## Proteins of human dermis from older adults' skin biopsies [1-270 of 810]

Full-thickness skin biopsies were taken from the sun-protected buttock and sun-exposed forearm of healthy older adults. After the epidermis was removed by EDTA treatment, the dermis was minced, homogenised in urea and digested with trypsin. Proteins in the soluble extract were identified by label-free LC-MS/MS and ranked by spectral counts. Much of the dermal collagen is heavily cross-linked and poorly solubilised, so fibrillar collagens can be under-represented.

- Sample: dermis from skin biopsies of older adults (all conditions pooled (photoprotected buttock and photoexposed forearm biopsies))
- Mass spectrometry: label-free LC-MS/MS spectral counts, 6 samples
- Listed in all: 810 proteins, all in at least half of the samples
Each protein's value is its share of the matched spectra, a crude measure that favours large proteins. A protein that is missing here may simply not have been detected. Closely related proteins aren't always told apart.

1. ALB (Albumin) [P02768] [45000 ppm]
2. COL6A3 (Collagen alpha-3(VI) chain) [P12111] [37000 ppm]
3. FBN1 (Fibrillin-1) [P35555] [23000 ppm]
4. TNXB (Tenascin-X) [P22105] [23000 ppm]
5. AHNAK (Neuroblast differentiation-associated protein AHNAK) [Q09666] [22000 ppm]
6. MYH11 (Myosin-11) [P35749] [21000 ppm]
7. LUM (Lumican) [P51884] [20000 ppm]
8. VIM (Vimentin) [P08670] [19000 ppm]
9. COL6A1 (Collagen alpha-1(VI) chain) [P12109] [17000 ppm]
10. COL6A2 (Collagen alpha-2(VI) chain) [P12110] [15000 ppm]
11. COL1A1 (Collagen alpha-1(I) chain) [P02452] [15000 ppm]
12. FLNA (Filamin-A) [P21333] [14000 ppm]
13. LMNA (Prelamin-A/C) [P02545] [13000 ppm]
14. MYH9 (Myosin-9) [P35579] [13000 ppm]
15. DCN (Decorin) [P07585] [13000 ppm]
16. HBB (Hemoglobin subunit beta) [P68871] [12000 ppm]
17. TF (Serotransferrin) [P02787] [10000 ppm]
18. PLEC (Plectin) [Q15149] [9700 ppm]
19. OGN (Mimecan) [P20774] [9400 ppm]
20. POSTN (Periostin) [Q15063] [9300 ppm]
21. ACTA2 (Actin, aortic smooth muscle) [P62736] [9100 ppm]
22. LGALS7 (Galectin-7) [P47929] [8800 ppm]
23. PRELP (Prolargin) [P51888] [8400 ppm]
24. SPTAN1 (Spectrin alpha chain, non-erythrocytic 1) [Q13813] [8400 ppm]
25. DES (Desmin) [P17661] [7800 ppm]
26. HBA1 (Hemoglobin subunit alpha) [P69905] [7700 ppm]
27. TPM1 (Tropomyosin alpha-1 chain) [P09493] [7500 ppm]
28. ANXA2 (Annexin A2) [P07355] [7500 ppm]
29. KRT14 (Keratin, type I cytoskeletal 14) [P02533] [7200 ppm]
30. COL1A2 (Collagen alpha-2(I) chain) [P08123] [6600 ppm]
31. CFH (Complement factor H) [P08603] [6400 ppm]
32. HSPG2 (Basement membrane-specific heparan sulfate proteoglycan core protein) [P98160] [6000 ppm]
33. C3 (Complement C3) [P01024] [5900 ppm]
34. LAMC1 (Laminin subunit gamma-1) [P11047] [5800 ppm]
35. GSN (Gelsolin) [P06396] [5500 ppm]
36. SPTBN1 (Spectrin beta chain, non-erythrocytic 1) [Q01082] [5400 ppm]
37. LAMB2 (Laminin subunit beta-2) [P55268] [5300 ppm]
38. HP (Haptoglobin) [P00738] [5200 ppm]
39. PKM (Pyruvate kinase PKM) [P14618] [4900 ppm]
40. IGHG2 (Immunoglobulin heavy constant gamma 2) [P01859] [4700 ppm]
41. FN1 (Fibronectin) [P02751] [4700 ppm]
42. FGB (Fibrinogen beta chain) [P02675] [4600 ppm]
43. KRT5 (Keratin, type II cytoskeletal 5) [P13647] [4600 ppm]
44. HSPA1A (Heat shock 70 kDa protein 1A) [P0DMV8] [4400 ppm]
45. ACTN1 (Alpha-actinin-1) [P12814] [4400 ppm]
46. APOA1 (Apolipoprotein A-I) [P02647] [4200 ppm]
47. IGLC2 (Immunoglobulin lambda constant 2) [P0DOY2] [4000 ppm]
48. TGFBI (Transforming growth factor-beta-induced protein ig-h3) [Q15582] [3900 ppm]
49. FGA (Fibrinogen alpha chain) [P02671] [3800 ppm]
50. BGN (Biglycan) [P21810] [3600 ppm]
51. TLN1 (Talin-1) [Q9Y490] [3600 ppm]
52. COL14A1 (Collagen alpha-1(XIV) chain) [Q05707] [3600 ppm]
53. ATP5F1B (ATP synthase F(1) complex subunit beta, mitochondrial) [P06576] [3500 ppm]
54. COL12A1 (Collagen alpha-1(XII) chain) [Q99715] [3500 ppm]
55. DPYSL2 (Dihydropyrimidinase-related protein 2) [Q16555] [3400 ppm]
56. P0DOX7 (Immunoglobulin kappa light chain) [3400 ppm]
57. GAPDH (Glyceraldehyde-3-phosphate dehydrogenase) [P04406] [3300 ppm]
58. KRT10 (Keratin, type I cytoskeletal 10) [P13645] [3300 ppm]
59. TUBA1B (Tubulin alpha-1B chain) [P68363] [3200 ppm]
60. FLNB (Filamin-B) [O75369] [3200 ppm]
61. ASPN (Asporin) [Q9BXN1] [3200 ppm]
62. P0DOX8 (Immunoglobulin lambda-1 light chain) [3200 ppm]
63. VTN (Vitronectin) [P04004] [3200 ppm]
64. ACTB (Actin, cytoplasmic 1) [P60709] [3200 ppm]
65. ANXA1 (Annexin A1) [P04083] [3100 ppm]
66. ANXA6 (Annexin A6) [P08133] [3100 ppm]
67. HPX (Hemopexin) [P02790] [3100 ppm]
68. FBLN2 (Fibulin-2) [P98095] [3100 ppm]
69. SFN (14-3-3 protein sigma) [P31947] [3100 ppm]
70. TPM2 (Tropomyosin beta chain) [P07951] [3000 ppm]
71. ENO1 (Alpha-enolase) [P06733] [3000 ppm]
72. TPSB2 (Tryptase beta-2) [P20231] [3000 ppm]
73. HSPB1 (Heat shock protein beta-1) [P04792] [3000 ppm]
74. P0DOX5 (Immunoglobulin gamma-1 heavy chain) [2900 ppm]
75. PDIA3 (Protein disulfide-isomerase A3) [P30101] [2900 ppm]
76. CLU (Clusterin) [P10909] [2900 ppm]
77. COL3A1 (Collagen alpha-1(III) chain) [P02461] [2800 ppm]
78. KRT1 (Keratin, type II cytoskeletal 1) [P04264] [2800 ppm]
79. VCP (Transitional endoplasmic reticulum ATPase) [P55072] [2800 ppm]
80. PRDX1 (Peroxiredoxin-1) [Q06830] [2800 ppm]
81. HSPA5 (Endoplasmic reticulum chaperone BiP) [P11021] [2800 ppm]
82. ACTN4 (Alpha-actinin-4) [O43707] [2800 ppm]
83. FGG (Fibrinogen gamma chain) [P02679] [2800 ppm]
84. LGALS3 (Galectin-3) [P17931] [2700 ppm]
85. KRT17 (Keratin, type I cytoskeletal 17) [Q04695] [2600 ppm]
86. TUBB4B (Tubulin beta-4B chain) [P68371] [2600 ppm]
87. ALDOA (Fructose-bisphosphate aldolase A) [P04075] [2600 ppm]
88. KRT15 (Keratin, type I cytoskeletal 15) [P19012] [2600 ppm]
89. A2M (Alpha-2-macroglobulin) [P01023] [2500 ppm]
90. EMILIN1 (EMILIN-1) [Q9Y6C2] [2400 ppm]
91. ATP5F1A (ATP synthase F(1) complex subunit alpha, mitochondrial) [P25705] [2400 ppm]
92. LAMA5 (Laminin subunit alpha-5) [O15230] [2300 ppm]
93. IGHA1 (Immunoglobulin heavy constant alpha 1) [P01876] [2300 ppm]
94. H2AC4 (Histone H2A type 1-B/E) [P04908] [2300 ppm]
95. DSP (Desmoplakin) [P15924] [2300 ppm]
96. PPIA (Peptidyl-prolyl cis-trans isomerase A) [P62937] [2300 ppm]
97. CP (Ceruloplasmin) [P00450] [2200 ppm]
98. TPI1 (Triosephosphate isomerase) [P60174] [2200 ppm]
99. NID1 (Nidogen-1) [P14543] [2200 ppm]
100. KRT19 (Keratin, type I cytoskeletal 19) [P08727] [2200 ppm]
101. MDH2 (Malate dehydrogenase, mitochondrial) [P40926] [2200 ppm]
102. HSP90AA1 (Heat shock protein HSP 90-alpha) [P07900] [2200 ppm]
103. PPL (Periplakin) [O60437] [2100 ppm]
104. TAGLN (Transgelin) [Q01995] [2100 ppm]
105. NID2 (Nidogen-2) [Q14112] [2100 ppm]
106. LRP1 (Prolow-density lipoprotein receptor-related protein 1) [Q07954] [2100 ppm]
107. LMNB2 (Lamin-B2) [Q03252] [2100 ppm]
108. ITIH2 (Inter-alpha-trypsin inhibitor heavy chain H2) [P19823] [2000 ppm]
109. OLFML3 (Olfactomedin-like protein 3) [Q9NRN5] [2000 ppm]
110. CFB (Complement factor B) [P00751] [2000 ppm]
111. MYL6 (Myosin light polypeptide 6) [P60660] [2000 ppm]
112. GC (Vitamin D-binding protein) [P02774] [2000 ppm]
113. HSPA8 (Heat shock cognate 71 kDa protein) [P11142] [2000 ppm]
114. LGALS1 (Galectin-1) [P09382] [2000 ppm]
115. PGK1 (Phosphoglycerate kinase 1) [P00558] [1900 ppm]
116. PLG (Plasminogen) [P00747] [1900 ppm]
117. ITIH1 (Inter-alpha-trypsin inhibitor heavy chain H1) [P19827] [1900 ppm]
118. SERPINA1 (Alpha-1-antitrypsin) [P01009] [1900 ppm]
119. ABI3BP (Target of Nesh-SH3) [Q7Z7G0] [1900 ppm]
120. S100A10 (Protein S100-A10) [P60903] [1900 ppm]
121. IGHM (Immunoglobulin heavy constant mu) [P01871] [1800 ppm]
122. DPT (Dermatopontin) [Q07507] [1800 ppm]
123. TPM4 (Tropomyosin alpha-4 chain) [P67936] [1800 ppm]
124. HSPD1 (60 kDa heat shock protein, mitochondrial) [P10809] [1800 ppm]
125. FBLN1 (Fibulin-1) [P23142] [1800 ppm]
126. SYNM (Synemin) [O15061] [1700 ppm]
127. MSN (Moesin) [P26038] [1700 ppm]
128. EEF2 (Elongation factor 2) [P13639] [1700 ppm]
129. EEA1 (Early endosome antigen 1) [Q15075] [1700 ppm]
130. AMBP (Protein AMBP) [P02760] [1600 ppm]
131. VCL (Vinculin) [P18206] [1600 ppm]
132. KRT7 (Keratin, type II cytoskeletal 7) [P08729] [1600 ppm]
133. COL7A1 (Collagen alpha-1(VII) chain) [Q02388] [1600 ppm]
134. APOE (Apolipoprotein E) [P02649] [1600 ppm]
135. C4A (Complement C4-A) [P0C0L4] [1600 ppm]
136. MYH10 (Myosin-10) [P35580] [1500 ppm]
137. APCS (Serum amyloid P-component) [P02743] [1500 ppm]
138. SERPINB5 (Serpin B5) [P36952] [1500 ppm]
139. HBD (Hemoglobin subunit delta) [P02042] [1500 ppm]
140. H2BC5 (Histone H2B type 1-D) [P58876] [1500 ppm]
141. FMOD (Fibromodulin) [Q06828] [1500 ppm]
142. SOD3 (Extracellular superoxide dismutase [Cu-Zn]) [P08294] [1500 ppm]
143. VCAN (Versican core protein) [P13611] [1500 ppm]
144. KNG1 (Kininogen-1) [P01042] [1500 ppm]
145. NUMA1 (Nuclear mitotic apparatus protein 1) [Q14980] [1500 ppm]
146. MYO1C (Unconventional myosin-Ic) [O00159] [1500 ppm]
147. ANXA5 (Annexin A5) [P08758] [1400 ppm]
148. ADH1B (All-trans-retinol dehydrogenase [NAD(+)] ADH1B) [P00325] [1400 ppm]
149. DPYSL3 (Dihydropyrimidinase-related protein 3) [Q14195] [1400 ppm]
150. GLUD1 (Glutamate dehydrogenase 1, mitochondrial) [P00367] [1400 ppm]
151. PRDX2 (Peroxiredoxin-2) [P32119] [1400 ppm]
152. LAMA4 (Laminin subunit alpha-4) [Q16363] [1400 ppm]
153. HADHA (Trifunctional enzyme subunit alpha, mitochondrial) [P40939] [1400 ppm]
154. APOH (Beta-2-glycoprotein 1) [P02749] [1400 ppm]
155. AHSG (Alpha-2-HS-glycoprotein) [P02765] [1400 ppm]
156. KRT8 (Keratin, type II cytoskeletal 8) [P05787] [1400 ppm]
157. CAT (Catalase) [P04040] [1300 ppm]
158. EHD2 (EH domain-containing protein 2) [Q9NZN4] [1300 ppm]
159. ACAT1 (Acetyl-CoA acetyltransferase, mitochondrial) [P24752] [1300 ppm]
160. RNH1 (Ribonuclease inhibitor) [P13489] [1300 ppm]
161. CLTC (Clathrin heavy chain 1) [Q00610] [1300 ppm]
162. DCTN2 (Dynactin subunit 2) [Q13561] [1300 ppm]
163. CAVIN1 (Caveolae-associated protein 1) [Q6NZI2] [1200 ppm]
164. KRT9 (Keratin, type I cytoskeletal 9) [P35527] [1200 ppm]
165. CPA3 (Mast cell carboxypeptidase A) [P15088] [1200 ppm]
166. PEBP1 (Phosphatidylethanolamine-binding protein 1) [P30086] [1200 ppm]
167. TNC (Tenascin) [P24821] [1200 ppm]
168. HSP90B1 (Endoplasmin) [P14625] [1200 ppm]
169. KRT6A (Keratin, type II cytoskeletal 6A) [P02538] [1200 ppm]
170. EEF1A1 (Elongation factor 1-alpha 1) [P68104] [1200 ppm]
171. PFN1 (Profilin-1) [P07737] [1200 ppm]
172. HSPE1 (10 kDa heat shock protein, mitochondrial) [P61604] [1100 ppm]
173. ALDH2 (Aldehyde dehydrogenase, mitochondrial) [P05091] [1100 ppm]
174. HADHB (Trifunctional enzyme subunit beta, mitochondrial) [P55084] [1100 ppm]
175. CRYAB (Alpha-crystallin B chain) [P02511] [1100 ppm]
176. TRIM29 (Tripartite motif-containing protein 29) [Q14134] [1100 ppm]
177. CCN5 (CCN family member 5) [O76076] [1100 ppm]
178. HNRNPA1 (Heterogeneous nuclear ribonucleoprotein A1) [P09651] [1100 ppm]
179. SEPTIN11 (Septin-11) [Q9NVA2] [1100 ppm]
180. XRCC6 (X-ray repair cross-complementing protein 6) [P12956] [1100 ppm]
181. CCT6A (T-complex protein 1 subunit zeta) [P40227] [1100 ppm]
182. HSPA9 (Stress-70 protein, mitochondrial) [P38646] [1100 ppm]
183. MVP (Major vault protein) [Q14764] [1100 ppm]
184. CAP1 (Adenylyl cyclase-associated protein 1) [Q01518] [1100 ppm]
185. H4C1 (Histone H4) [P62805] [1100 ppm]
186. OLFML1 (Olfactomedin-like protein 1) [Q6UWY5] [1000 ppm]
187. PRKCSH (Glucosidase 2 subunit beta) [P14314] [1000 ppm]
188. SERPINH1 (Serpin H1) [P50454] [1000 ppm]
189. SPTA1 (Spectrin alpha chain, erythrocytic 1) [P02549] [1000 ppm]
190. COL4A2 (Collagen alpha-2(IV) chain) [P08572] [1000 ppm]
191. A1BG (Alpha-1B-glycoprotein) [P04217] [1000 ppm]
192. CFL1 (Cofilin-1) [P23528] [1000 ppm]
193. YWHAZ (14-3-3 protein zeta/delta) [P63104] [1000 ppm]
194. LOX (Protein-lysine 6-oxidase) [P28300] [1000 ppm]
195. LAMC2 (Laminin subunit gamma-2) [Q13753] [980 ppm]
196. FHL1 (Four and a half LIM domains protein 1) [Q13642] [980 ppm]
197. LMNB1 (Lamin-B1) [P20700] [950 ppm]
198. LAMA3 (Laminin subunit alpha-3) [Q16787] [950 ppm]
199. MYLK (Myosin light chain kinase, smooth muscle) [Q15746] [940 ppm]
200. AEBP1 (Adipocyte enhancer-binding protein 1) [Q8IUX7] [930 ppm]
201. PLIN1 (Perilipin-1) [O60240] [920 ppm]
202. APOA2 (Apolipoprotein A-II) [P02652] [910 ppm]
203. TAGLN2 (Transgelin-2) [P37802] [910 ppm]
204. HRG (Histidine-rich glycoprotein) [P04196] [910 ppm]
205. S100A4 (Protein S100-A4) [P26447] [880 ppm]
206. SEPTIN2 (Septin-2) [Q15019] [880 ppm]
207. APOA4 (Apolipoprotein A-IV) [P06727] [870 ppm]
208. NCL (Nucleolin) [P19338] [870 ppm]
209. HNRNPK (Heterogeneous nuclear ribonucleoprotein K) [P61978] [870 ppm]
210. RHOA (Transforming protein RhoA) [P61586] [860 ppm]
211. IQGAP1 (Ras GTPase-activating-like protein IQGAP1) [P46940] [850 ppm]
212. LDHA (L-lactate dehydrogenase A chain) [P00338] [850 ppm]
213. MYL9 (Myosin regulatory light polypeptide 9) [P24844] [840 ppm]
214. SDHA (Succinate dehydrogenase [ubiquinone] flavoprotein subunit, mitochondrial) [P31040] [830 ppm]
215. P4HB (Protein disulfide-isomerase) [P07237] [820 ppm]
216. VWF (von Willebrand factor) [P04275] [820 ppm]
217. TUFM (Elongation factor Tu, mitochondrial) [P49411] [820 ppm]
218. MFAP5 (Microfibrillar-associated protein 5) [Q13361] [790 ppm]
219. GNB1 (Guanine nucleotide-binding protein G(I)/G(S)/G(T) subunit beta-1) [P62873] [790 ppm]
220. ARPC2 (Actin-related protein 2/3 complex subunit 2) [O15144] [780 ppm]
221. H3-3A (Histone H3.3) [P84243] [780 ppm]
222. UBA1 (Ubiquitin-like modifier-activating enzyme 1) [P22314] [770 ppm]
223. PPIB (Peptidyl-prolyl cis-trans isomerase B) [P23284] [770 ppm]
224. CAPG (Macrophage-capping protein) [P40121] [770 ppm]
225. F13A1 (Coagulation factor XIII A chain) [P00488] [770 ppm]
226. GSTP1 (Glutathione S-transferase P) [P09211] [760 ppm]
227. CMA1 (Chymase) [P23946] [760 ppm]
228. COL6A6 (Collagen alpha-6(VI) chain) [A6NMZ7] [760 ppm]
229. SEPTIN7 (Septin-7) [Q16181] [760 ppm]
230. MDH1 (Malate dehydrogenase, cytoplasmic) [P40925] [750 ppm]
231. ALDOC (Fructose-bisphosphate aldolase C) [P09972] [740 ppm]
232. SBSN (Suprabasin) [Q6UWP8] [740 ppm]
233. CLEC3B (Tetranectin) [P05452] [730 ppm]
234. RAD23B (UV excision repair protein RAD23 homolog B) [P54727] [730 ppm]
235. ORM1 (Alpha-1-acid glycoprotein 1) [P02763] [730 ppm]
236. ACO2 (Aconitate hydratase, mitochondrial) [Q99798] [730 ppm]
237. MCAM (Cell surface glycoprotein MUC18) [P43121] [720 ppm]
238. PODN (Podocan) [Q7Z5L7] [720 ppm]
239. H2AZ1 (Histone H2A.Z) [P0C0S5] [710 ppm]
240. SOD1 (Superoxide dismutase [Cu-Zn]) [P00441] [700 ppm]
241. FGL2 (Fibroleukin) [Q14314] [700 ppm]
242. PSAP (Prosaposin) [P07602] [700 ppm]
243. CKAP4 (Cytoskeleton-associated protein 4) [Q07065] [700 ppm]
244. PABPC1 (Polyadenylate-binding protein 1) [P11940] [700 ppm]
245. COL18A1 (Collagen alpha-1(XVIII) chain) [P39060] [690 ppm]
246. HNRNPD (Heterogeneous nuclear ribonucleoprotein D0) [Q14103] [690 ppm]
247. H2AC7 (Histone H2A type 1-D) [P20671] [670 ppm]
248. NPM1 (Nucleophosmin) [P06748] [660 ppm]
249. C4BPA (C4b-binding protein alpha chain) [P04003] [660 ppm]
250. GDI2 (Rab GDP dissociation inhibitor beta) [P50395] [650 ppm]
251. RPS12 (Small ribosomal subunit protein eS12) [P25398] [650 ppm]
252. TPM3 (Tropomyosin alpha-3 chain) [P06753] [650 ppm]
253. F2 (Prothrombin) [P00734] [640 ppm]
254. PSMA6 (Proteasome subunit alpha type-6) [P60900] [630 ppm]
255. YWHAB (14-3-3 protein beta/alpha) [P31946] [630 ppm]
256. HSP90AB1 (Heat shock protein HSP 90-beta) [P08238] [630 ppm]
257. RPLP2 (Large ribosomal subunit protein P2) [P05387] [630 ppm]
258. KRT2 (Keratin, type II cytoskeletal 2 epidermal) [P35908] [620 ppm]
259. ITIH4 (Inter-alpha-trypsin inhibitor heavy chain H4) [Q14624] [620 ppm]
260. CNN1 (Calponin-1) [P51911] [620 ppm]
261. MATN2 (Matrilin-2) [O00339] [610 ppm]
262. DBI (Acyl-CoA-binding protein) [P07108] [610 ppm]
263. PLIN4 (Perilipin-4) [Q96Q06] [610 ppm]
264. CSRP1 (Cysteine and glycine-rich protein 1) [P21291] [610 ppm]
265. COL15A1 (Collagen alpha-1(XV) chain) [P39059] [600 ppm]
266. SERPINF1 (Pigment epithelium-derived factor) [P36955] [600 ppm]
267. CKB (Creatine kinase B-type) [P12277] [590 ppm]
268. FLNC (Filamin-C) [Q14315] [590 ppm]
269. COL4A1 (Collagen alpha-1(IV) chain) [P02462] [590 ppm]
270. CA1 (Carbonic anhydrase 1) [P00915] [590 ppm]

Collagen VI chains, fibrillin-1, tenascin-X and the small leucine-rich proteoglycans lumican, decorin, mimecan and prolargin reflect the dermal extracellular matrix. Albumin, haemoglobin, transferrin, fibrinogen, complement and immunoglobulins show that the tissue holds blood and interstitial fluid. Smooth-muscle myosin, desmin and smooth-muscle actin likely come from vessel walls and arrector pili muscles, while KRT14, KRT5 and galectin-7 indicate some epidermal or adnexal carryover.